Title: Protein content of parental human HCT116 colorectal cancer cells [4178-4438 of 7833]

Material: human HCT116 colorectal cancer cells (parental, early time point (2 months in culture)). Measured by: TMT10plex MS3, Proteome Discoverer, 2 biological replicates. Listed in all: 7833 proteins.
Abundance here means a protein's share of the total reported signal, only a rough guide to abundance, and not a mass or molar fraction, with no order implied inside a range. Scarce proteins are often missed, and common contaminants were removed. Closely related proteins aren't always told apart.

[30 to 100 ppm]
- Phosphatidylserine lipase ABHD16A (ABHD16A) [O95870]
- Short-chain specific acyl-CoA dehydrogenase, mitochondrial (ACADS) [P16219]
- Alpha-actinin-2 (ACTN2) [P35609]
- Actin-related protein 10 (ACTR10) [Q9NZ32]
- Arf-GAP with GTPase, ANK repeat and PH domain-containing protein 3 (AGAP3) [Q96P47]
- Alpha-1,3/1,6-mannosyltransferase ALG2 (ALG2) [Q9H553]
- Dolichyl pyrophosphate Glc1Man9GlcNAc2 alpha-1,3-glucosyltransferase (ALG8) [Q9BVK2]
- E3 ubiquitin-protein ligase AMFR (AMFR) [Q9UKV5]
- Arf-GAP with Rho-GAP domain, ANK repeat and PH domain-containing protein 1 (ARAP1) [Q96P48]
- AT-rich interactive domain-containing protein 1B (ARID1B) [Q8NFD5]
- V-type proton ATPase subunit G 1 (ATP6V1G1) [O75348]
- Ataxin-7-like protein 3B (ATXN7L3B) [Q96GX2]
- Methylglutaconyl-CoA hydratase, mitochondrial (AUH) [Q13825]
- Galactosylgalactosylxylosylprotein 3-beta-glucuronosyltransferase 3 (B3GAT3) [O94766]
- BAG family molecular chaperone regulator 4 (BAG4) [O95429]
- Protein BANP (BANP) [Q8N9N5]
- Baculoviral IAP repeat-containing protein 2 (BIRC2) [Q13490]
- Baculoviral IAP repeat-containing protein 5 (BIRC5) [O15392]
- Biogenesis of lysosome-related organelles complex 1 subunit 2 (BLOC1S2) [Q6QNY1]
- Fanconi anemia group J protein (BRIP1) [Q9BX63]
- Uncharacterized protein C11orf98 (C11orf98) [E9PRG8]
- Protein Njmu-R1 (C17orf75) [Q9HAS0]
- UPF0711 protein C18orf21 (C18orf21) [Q32NC0]
- C2 domain-containing protein 5 (C2CD5) [Q86YS7]
- UPF0489 protein C5orf22 (C5orf22) [Q49AR2]
- Carnosine N-methyltransferase (CARNMT1) [Q8N4J0]
- Probable cysteine--tRNA ligase, mitochondrial (CARS2) [Q9HA77]
- Caskin-2 (CASKIN2) [Q8WXE0]
- Coiled-coil domain-containing protein 22 (CCDC22) [O60826]
- Coiled-coil domain-containing protein 90B, mitochondrial (CCDC90B) [Q9GZT6]
- G2/mitotic-specific cyclin-B2 (CCNB2) [O95067]
- Cyclin-L2 (CCNL2) [Q96S94]
- Anaphase-promoting complex subunit CDC26 (CDC26) [Q8NHZ8]
- CDK5 regulatory subunit-associated protein 2 (CDK5RAP2) [Q96SN8]
- CGG triplet repeat-binding protein 1 (CGGBP1) [Q9UFW8]
- Charged multivesicular body protein 6 (CHMP6) [Q96FZ7]
- Cyclin-dependent kinase 2-interacting protein (CINP) [Q9BW66]
- Ubiquinone biosynthesis monooxygenase COQ6, mitochondrial (COQ6) [Q9Y2Z9]
- Atypical kinase COQ8A, mitochondrial (COQ8A) [Q8NI60]
- Cytochrome c oxidase subunit 6C (COX6C) [P09669]
- Probable serine carboxypeptidase CPVL (CPVL) [Q9H3G5]
- Chondroitin sulfate proteoglycan 4 (CSPG4) [Q6UVK1]
- Centrosome and spindle pole-associated protein 1 (CSPP1) [Q1MSJ5]
- Cysteine and glycine-rich protein 2 (CSRP2) [Q16527]
- Cystathionine gamma-lyase (CTH) [P32929]
- CXXC-type zinc finger protein 1 (CXXC1) [Q9P0U4]
- Cytochrome b-245 light chain (CYBA) [P13498]
- Death-associated protein 1 (DAP) [P51397]
- Death-associated protein kinase 3 (DAPK3) [O43293]
- DDB1- and CUL4-associated factor 8 (DCAF8) [Q5TAQ9]
- Triacylglycerol hydrolase DDHD2 (DDHD2) [O94830]
- DENN domain-containing protein 4C (DENND4C) [Q5VZ89]
- Derlin-1 (DERL1) [Q9BUN8]
- Microprocessor complex subunit DGCR8 (DGCR8) [Q8WYQ5]
- Dehydrogenase/reductase SDR family member 1 (DHRS1) [Q96LJ7]
- Deoxyhypusine hydroxylase (DOHH) [Q9BU89]
- 2-(3-amino-3-carboxypropyl)histidine synthase subunit 1 (DPH1) [Q9BZG8]
- Diphthine--ammonia ligase (DPH6) [Q7L8W6]
- tRNA-dihydrouridine(16/17) synthase [NAD(P)(+)]-like (DUS1L) [Q6P1R4]
- Eukaryotic translation initiation factor 4E type 2 (EIF4E2) [O60573]
- EGF domain-specific O-linked N-acetylglucosamine transferase (EOGT) [Q5NDL2]
- Endoplasmic reticulum-Golgi intermediate compartment protein 2 (ERGIC2) [Q96RQ1]
- Serine protease FAM111B (FAM111B) [Q6SJ93]
- Protein FAM118B (FAM118B) [Q9BPY3]
- Constitutive coactivator of peroxisome proliferator-activated receptor gamma (FAM120B) [Q96EK7]
- Soluble lamin-associated protein of 75 kDa (FAM169A) [Q9Y6X4]
- Protein FAM83G (FAM83G) [A6ND36]
- FERM, ARHGEF and pleckstrin domain-containing protein 1 (FARP1) [Q9Y4F1]
- F-box/LRR-repeat protein 6 (FBXL6) [Q8N531]
- Protein fem-1 homolog B (FEM1B) [Q9UK73]
- FK506-binding protein-like (FKBPL) [Q9UIM3]
- Choline/ethanolamine transporter FLVCR1 (FLVCR1) [Q9Y5Y0]
- Fibronectin type III domain-containing protein 3B (FNDC3B) [Q53EP0]
- Ferritin light chain (FTL) [P02792]
- Tissue alpha-L-fucosidase (FUCA1) [P04066]
- GA-binding protein subunit beta-1 (GABPB1) [Q06547]
- N-acetylgalactosamine-6-sulfatase (GALNS) [P34059]
- Gem-associated protein 8 (GEMIN8) [Q9NWZ8]
- Glutamine--fructose-6-phosphate aminotransferase [isomerizing] 2 (GFPT2) [O94808]
- Alpha-galactosidase A (GLA) [P06280]
- Golgi-associated plant pathogenesis-related protein 1 (GLIPR2) [Q9H4G4]
- Glucocorticoid modulatory element-binding protein 2 (GMEB2) [Q9UKD1]
- Golgin subfamily A member 7 (GOLGA7) [Q7Z5G4]
- Glypican-1 (GPC1) [P35052]
- Protein GPR107 (GPR107) [Q5VW38]
- Maleylacetoacetate isomerase (GSTZ1) [O43708]
- Putative GTP-binding protein 6 (GTPBP6) [O43824]
- HAUS augmin-like complex subunit 5 (HAUS5) [O94927]
- HCLS1-associated protein X-1 (HAX1) [O00165]
- Protein Hikeshi (HIKESHI) [Q53FT3]
- HLA class I histocompatibility antigen, alpha chain E (HLA-E) [P13747]
- Biotin--protein ligase (HLCS) [P50747]
- Serine protease HTRA2, mitochondrial (HTRA2) [O43464]
- DNA-binding protein inhibitor ID-1 (ID1) [P41134]
- Interferon-induced 35 kDa protein (IFI35) [P80217]
- Intraflagellar transport protein 74 homolog (IFT74) [Q96LB3]
- Chromatin-remodeling ATPase INO80 (INO80) [Q9ULG1]
- Integrator complex subunit 8 (INTS8) [Q75QN2]
- Insulin receptor substrate 1 (IRS1) [P35568]
- Ubiquitin-like protein ISG15 (ISG15) [P05161]
- Inositol-tetrakisphosphate 1-kinase (ITPK1) [Q13572]
- KN motif and ankyrin repeat domain-containing protein 2 (KANK2) [Q63ZY3]
- E3 ubiquitin-protein ligase KCMF1 (KCMF1) [Q9P0J7]
- Lysine-specific demethylase 3A (KDM3A) [Q9Y4C1]
- KH domain-containing, RNA-binding, signal transduction-associated protein 3 (KHDRBS3) [O75525]
- Krueppel-like factor 16 (KLF16) [Q9BXK1]
- Kelch-like protein 11 (KLHL11) [Q9NVR0]
- Laminin subunit beta-2 (LAMB2) [P55268]
- Lipid droplet-associated hydrolase (LDAH) [Q9H6V9]
- Leucyl-cystinyl aminopeptidase (LNPEP) [Q9UIQ6]
- Leucine-rich repeat-containing protein 41 (LRRC41) [Q15345]
- U6 snRNA-associated Sm-like protein LSm8 (LSM8) [O95777]
- Mannosyl-oligosaccharide 1,2-alpha-mannosidase IA (MAN1A1) [P33908]
- Microtubule-associated protein 1A (MAP1A) [P78559]
- Mitogen-activated protein kinase 9 (MAPK9) [P45984]
- E3 ubiquitin-protein ligase MARCHF5 (MARCHF5) [Q9NX47]
- Myc-associated zinc finger protein (MAZ) [P56270]
- Myelin basic protein (MBP) [P02686]
- Mitochondrial calcium uniporter regulator 1 (MCUR1) [Q96AQ8]
- Magnesium-dependent phosphatase 1 (MDP1) [Q86V88]
- Chromatin modification-related protein MEAF6 (MEAF6) [Q9HAF1]
- Methylated-DNA--protein-cysteine methyltransferase (MGMT) [P16455]
- Mesoderm induction early response protein 1 (MIER1) [Q8N108]
- Protein MIS12 homolog (MIS12) [Q9H081]
- Motile sperm domain-containing protein 2 (MOSPD2) [Q8NHP6]
- Mannose-6-phosphate isomerase (MPI) [P34949]
- rRNA methyltransferase 1, mitochondrial (MRM1) [Q6IN84]
- Large ribosomal subunit protein bL21m (MRPL21) [Q7Z2W9]
- Metastasis-associated protein MTA3 (MTA3) [Q9BTC8]
- Mitochondrial amidoxime-reducing component 1 (MTARC1) [Q5VT66]
- Mitochondrial carrier homolog 1 (MTCH1) [Q9NZJ7]
- Microtubule cross-linking factor 1 (MTCL1) [Q9Y4B5]
- Microtubule cross-linking factor 2 (MTCL2) [O94964]
- Mitochondrial nucleoid-associated protein 1 (MTNAP1) [Q9BSJ5]
- Methionine synthase reductase (MTRR) [Q9UBK8]
- Multivesicular body subunit 12A (MVB12A) [Q96EY5]
- Unconventional myosin-Vb (MYO5B) [Q9ULV0]
- NEDD4-binding protein 1 (N4BP1) [O75113]
- NADH dehydrogenase [ubiquinone] 1 beta subcomplex subunit 3 (NDUFB3) [O43676]
- Adaptin ear-binding coat-associated protein 1 (NECAP1) [Q8NC96]
- Serine/threonine-protein kinase Nek7 (NEK7) [Q8TDX7]
- Merlin (NF2) [P35240]
- Nuclear transcription factor Y subunit gamma (NFYC) [Q13952]
- Protein Niban 1 (NIBAN1) [Q9BZQ8]
- NF-kappa-B inhibitor-interacting Ras-like protein 1 (NKIRAS1) [Q9NYS0]
- Nicotinamide/nicotinic acid mononucleotide adenylyltransferase 1 (NMNAT1) [Q9HAN9]
- Nuclear exosome regulator NRDE2 (NRDE2) [Q9H7Z3]
- Histone-lysine N-methyltransferase NSD3 (NSD3) [Q9BZ95]
- 2-oxoglutarate and iron-dependent oxygenase domain-containing protein 3 (OGFOD3) [Q6PK18]
- Protein Mis18-beta (OIP5) [O43482]
- Oligosaccharyltransferase complex subunit OSTC (OSTC) [Q9NRP0]
- PABIR family member 2 (PABIR2) [Q7Z309]
- Pannexin-1 (PANX1) [Q96RD7]
- InaD-like protein (PATJ) [Q8NI35]
- Poly(rC)-binding protein 3 (PCBP3) [P57721]
- Phosducin-like protein (PDCL) [Q13371]
- Peptide deformylase, mitochondrial (PDF) [Q9HBH1]
- Pleckstrin homology-like domain family A member 2 (PHLDA2) [Q53GA4]
- PHD and RING finger domain-containing protein 1 (PHRF1) [Q9P1Y6]
- Type 1 phosphatidylinositol 4,5-bisphosphate 4-phosphatase (PIP4P1) [Q86T03]
- Phosphatidylinositol 4-phosphate 5-kinase type-1 alpha (PIP5K1A) [Q99755]
- Phosphatidylserine decarboxylase proenzyme, mitochondrial (PISD) [Q9UG56]
- Centrosomal protein POC5 (POC5) [Q8NA72]
- DNA polymerase beta (POLB) [P06746]
- DNA polymerase subunit gamma-1 (POLG) [P54098]
- Peptidyl-prolyl cis-trans isomerase C (PPIC) [P45877]
- Serine/threonine-protein phosphatase PP1-alpha catalytic subunit (PPP1CA) [P62136]
- Serine/threonine-protein phosphatase 2A 56 kDa regulatory subunit alpha isoform (PPP2R5A) [Q15172]
- Serine/threonine-protein phosphatase 2A 56 kDa regulatory subunit gamma isoform (PPP2R5C) [Q13362]
- Polypyrimidine tract-binding protein 3 (PTBP3) [O95758]
- Protein tyrosine phosphatase type IVA 2 (PTP4A2) [Q12974]
- Rab11 family-interacting protein 5 (RAB11FIP5) [Q9BXF6]
- Ras-related protein Rab-5B (RAB5B) [P61020]
- Rab-like protein 3 (RABL3) [Q5HYI8]
- Ral GTPase-activating protein subunit beta (RALGAPB) [Q86X10]
- RNA guanine-N7 methyltransferase activating subunit (RAMAC) [Q9BTL3]
- Ras-related protein Rap-2b (RAP2B) [P61225]
- Ribonucleoprotein PTB-binding 2 (RAVER2) [Q9HCJ3]
- RNA-binding motif, single-stranded-interacting protein 1 (RBMS1) [P29558]
- RCC1-like G exchanging factor-like protein (RCC1L) [Q96I51]
- DNA-binding protein REPIN1 (REPIN1) [Q9BWE0]
- Rho-related GTP-binding protein RhoB (RHOB) [P62745]
- Mitochondrial Rho GTPase 2 (RHOT2) [Q8IXI1]
- Rhophilin-2 (RHPN2) [Q8IUC4]
- E3 ubiquitin-protein ligase RING1 (RING1) [Q06587]
- Serine/threonine-protein kinase RIO3 (RIOK3) [O14730]
- E3 ubiquitin-protein ligase RNF113A (RNF113A) [O15541]
- E3 ubiquitin-protein ligase RNF126 (RNF126) [Q9BV68]
- E3 ubiquitin-protein ligase RNF169 (RNF169) [Q8NCN4]
- E3 ubiquitin-protein ligase RNF220 (RNF220) [Q5VTB9]
- Ras-related GTP-binding protein C (RRAGC) [Q9HB90]
- Ras-related protein R-Ras (RRAS) [P10301]
- Protein Smaug homolog 2 (SAMD4B) [Q5PRF9]
- Selenoprotein H (SELENOH) [Q8IZQ5]
- Selenoprotein S (SELENOS) [Q9BQE4]
- Sideroflexin-3 (SFXN3) [Q9BWM7]
- Sphingosine-1-phosphate phosphatase 1 (SGPP1) [Q9BX95]
- SH3 domain-binding protein 4 (SH3BP4) [Q9P0V3]
- SKA complex subunit 1 (SKA1) [Q96BD8]
- Superkiller complex protein 3 (SKIC3) [Q6PGP7]
- Proton-coupled zinc antiporter SLC30A1 (SLC30A1) [Q9Y6M5]
- Acetyl-coenzyme A transporter 1 (SLC33A1) [O00400]
- Choline transporter-like protein 1 (SLC44A1) [Q8WWI5]
- Sperm-associated antigen 1 (SPAG1) [Q07617]
- SPRY domain-containing protein 7 (SPRYD7) [Q5W111]
- Helicase SRCAP (SRCAP) [Q6ZRS2]
- Protein phosphatase Slingshot homolog 3 (SSH3) [Q8TE77]
- Stromal interaction molecule 2 (STIM2) [Q9P246]
- Syntaxin-6 (STX6) [O43752]
- Surfeit locus protein 2 (SURF2) [Q15527]
- Synaptogyrin-2 (SYNGR2) [O43760]
- E3 ubiquitin-protein ligase synoviolin (SYVN1) [Q86TM6]
- Transcription initiation factor TFIID subunit 10 (TAF10) [Q12962]
- Transcription initiation factor TFIID subunit 12 (TAF12) [Q16514]
- Transcription initiation factor TFIID subunit 7 (TAF7) [Q15545]
- Transcription initiation factor TFIID subunit 9B (TAF9B) [Q9HBM6]
- RISC-loading complex subunit TARBP2 (TARBP2) [Q15633]
- Threonine--tRNA ligase, mitochondrial (TARS2) [Q9BW92]
- TBC1 domain family member 10A (TBC1D10A) [Q9BXI6]
- TBC1 domain family member 8B (TBC1D8B) [Q0IIM8]
- Transcription factor AP-4 (TFAP4) [Q01664]
- Transcription factor Dp-1 (TFDP1) [Q14186]
- Protein-glutamine gamma-glutamyltransferase 2 (TGM2) [P21980]
- Fructose-2,6-bisphosphatase TIGAR (TIGAR) [Q9NQ88]
- Calcium load-activated calcium channel (TMCO1) [Q9UM00]
- Transmembrane emp24 domain-containing protein 9 (TMED9) [Q9BVK6]
- Transmembrane protein 131 (TMEM131) [Q92545]
- Transmembrane protein 161A (TMEM161A) [Q9NX61]
- Transmembrane protein 181 (TMEM181) [Q9P2C4]
- Transmembrane protein 192 (TMEM192) [Q8IY95]
- Transmembrane and ubiquitin-like domain-containing protein 1 (TMUB1) [Q9BVT8]
- Tumor necrosis factor alpha-induced protein 2 (TNFAIP2) [Q03169]
- Tumor necrosis factor alpha-induced protein 8 (TNFAIP8) [O95379]
- Trinucleotide repeat-containing gene 18 protein (TNRC18) [O15417]
- DNA topoisomerase 3-alpha (TOP3A) [Q13472]
- Torsin-4A (TOR4A) [Q9NXH8]
- EKC/KEOPS complex subunit TP53RK (TP53RK) [Q96S44]
- Trophoblast glycoprotein (TPBG) [Q13641]
- Trafficking protein particle complex subunit 10 (TRAPPC10) [P48553]
- Pseudouridylate synthase TRUB2, mitochondrial (TRUB2) [O95900]
- Tetraspanin-6 (TSPAN6) [O43657]
- Thiosulfate:glutathione sulfurtransferase (TSTD1) [Q8NFU3]
- Gamma-tubulin complex component 4 (TUBGCP4) [Q9UGJ1]
- Golgi apparatus membrane protein TVP23 homolog C (TVP23C) [Q96ET8]
- Ubiquitin-conjugating enzyme E2 G1 (UBE2G1) [P62253]
- Upstream-binding protein 1 (UBP1) [Q9NZI7]
- UDP-glucose:glycoprotein glucosyltransferase 2 (UGGT2) [Q9NYU1]
- BRCA1-A complex subunit RAP80 (UIMC1) [Q96RL1]
- Valine--tRNA ligase, mitochondrial (VARS2) [Q5ST30]
- Vitamin K epoxide reductase complex subunit 1-like protein 1 (VKORC1L1) [Q8N0U8]
- Integrator complex assembly factor WDR73 (WDR73) [Q6P4I2]
- WAS/WASL-interacting protein family member 2 (WIPF2) [Q8TF74]
- Protein Wiz (WIZ) [O95785]
- Protein wntless homolog (WLS) [Q5T9L3]
- Endoribonuclease YbeY (YBEY) [P58557]
- Zinc finger CCHC domain-containing protein 3 (ZCCHC3) [Q9NUD5]
- Zinc finger CCHC domain-containing protein 7 (ZCCHC7) [Q8N3Z6]
- Zinc finger protein 385A (ZNF385A) [Q96PM9]
- Zinc finger protein 428 (ZNF428) [Q96B54]
- Zinc finger protein 639 (ZNF639) [Q9UID6]
- Protein zwilch homolog (ZWILCH) [Q9H900]